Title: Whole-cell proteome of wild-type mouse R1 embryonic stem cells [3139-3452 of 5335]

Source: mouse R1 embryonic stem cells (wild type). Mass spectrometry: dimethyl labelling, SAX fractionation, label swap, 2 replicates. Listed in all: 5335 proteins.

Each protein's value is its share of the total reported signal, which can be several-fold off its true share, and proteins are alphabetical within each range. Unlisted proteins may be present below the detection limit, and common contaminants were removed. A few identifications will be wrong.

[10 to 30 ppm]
- Abcc4
- Abraxas2
- Acad11
- Acadvl
- Actr8
- Acyp1
- Adnp
- Alg5
- Alkbh7
- Als2
- Amacr
- Anapc7
- Ankrd13a
- Arl8b
- Armc1
- Armc10
- Arnt
- Atg16l1
- Atg2a
- Atg5
- Atp2a3
- Bag1
- Bcar1
- Bckdk
- Becn1
- Bola1
- Braf
- Brap
- Brd2
- Bri3bp
- C2cd5
- Cactin
- Camk1
- Capn2
- Capn5
- Carmil1
- Cast
- Cdc42bpb
- Cdipt
- Cep43
- Chmp5
- Chp1
- Chuk
- Cisd2
- Cldn4
- Clns1a
- Clp1
- Clybl
- Cnot4
- Cnp
- Coasy
- Coro1a
- Coro7
- Cox5b
- Crocc
- Cul7
- Custos
- Ddx10
- Ddx24
- Ddx41
- Ddx49
- Ddx50
- Ddx59
- Depdc7
- Dhx35
- Dhx37
- Diaph3
- Dipk2a
- Dnaaf10
- Dock6
- Dpf2
- Dph5
- Dph6
- Dr1
- Dtd1
- Ebna1bp2
- Edf1
- Eef1akmt1
- Epm2aip1
- Eps8
- Ercc2
- Erich1
- Etnk1
- Exoc5
- Exoc8
- Exosc1
- F11r
- Fam193a
- Fam3c
- Fam91a1
- Fbxw8
- Fech
- Fhod1
- Fip1l1
- Fnbp1l
- Fpgs
- Frmd8
- Fryl
- Fundc2
- Fxyd6
- Gaa
- Gabpb2
- Gatad2a
- Gdpgp1
- Gins3
- Git1
- Gmnn
- Golga5
- Golph3
- Gpatch4
- Gpbp1
- Gprasp1
- Grtp1
- Gsk3a
- Gstt2
- Gtf2h4
- Gtf3c2
- Gtf3c4
- H6pd
- Hacd2
- Haus5
- Hdac3
- Ifitm2
- Iqcb1
- Ireb2
- Itga5
- Itpr3
- Kdm4c
- Knl1
- Knstrn
- Lama1
- Lamtor3
- Lgals1
- Lgmn
- Lias
- Lnpk
- Lpcat1
- Lsm1
- Lsm7
- Man2b1
- Map2k4
- Map2k6
- Map3k4
- Mapk7
- Mavs
- Mcam
- Mcat
- Mdp1
- Med10
- Med21
- Med27
- Mettl1
- Mfge8
- Mfsd10
- Mier1
- Mlf2
- Morc1
- Mrfap1
- Mrpl14
- Mrpl22
- Mrpl35
- Mrpl43
- Mrpl55
- Msi1
- Mtatp8
- Mtmr12
- Mtmr14
- Mtpap
- Myo18a
- Nagk
- Nanp
- Nbn
- Nceh1
- Ncor1
- Ncor2
- Nek7
- Nfkb2
- Nfs1
- Nfya
- Ngfr
- Nhlrc2
- Nid1
- Nid2
- Noc3l
- Nol8
- Npepl1
- Nr0b1
- Nradd
- Nsmce1
- Nt5c
- Nt5c3b
- Ntan1
- Nubp1
- Nufip1
- Nup62cl
- Orc6
- Padi2
- Pak4
- Pank2
- Papss1
- Pccb
- Pcf11
- Pdk3
- Pdpk1
- Pdzd11
- Pex1
- Phaf1
- Pi4ka
- Pias2
- Pigk
- Pip4k2b
- Pip4p1
- Plekhg5
- Pls1
- Pofut1
- Polr1d
- Polr2i
- Ppan
- Ppcs
- Ppil3
- Ppp1r14b
- Ppp3r1
- Prpf38b
- Psip1
- Psma8
- Ptcd2
- Pum3
- Pycr1
- Rad1
- Ranbp9
- Rbm33
- Rbsn
- Rcc1l
- Rfx1
- Rnf126
- Rnf220
- Rnf25
- Rprd2
- Rrp15
- Rrs1
- Rwdd1
- S100pbp
- Sar1b
- Setd6
- Sgf29
- Ska1
- Slc16a3
- Slc25a1
- Slc25a10
- Slc30a1
- Slc4a7
- Slu7
- Smarcal1
- Smarcb1
- Smg5
- Smg6
- Smg7
- Snapin
- Snx17
- Snx18
- Srek1
- Srpk2
- Stag2
- Stag3
- Sumf2
- Syne1
- Taf6l
- Tanc1
- Tax1bp1
- Tenm3
- Tent4b
- Tep1
- Tex30
- Thoc7
- Timm10b
- Timm17b
- Tipin
- Tmem120a
- Tmem87a
- Tmf1
- Tor1a
- Tor1aip1
- Tox4/Tox3
- Tp53bp1
- Trappc4
- Trip11
- Trip4
- Trmt61a
- Txnip
- Ube2j2
- Ube2q1
- Ube2t
- Ubl5
- Ubl7
- Ubxn4
- Upf3b
- Usp38
- Utp25
- Vps26c
- Vps28
- Vps39
- Wdfy1
- Wdr59
- Wnk3
- Wtap
- Wwc2
- Yap1
- Yif1b
- Zc3h7b
- Zc3hav1l
- Zfp217
- Zfp980
- Znf318
- Znf830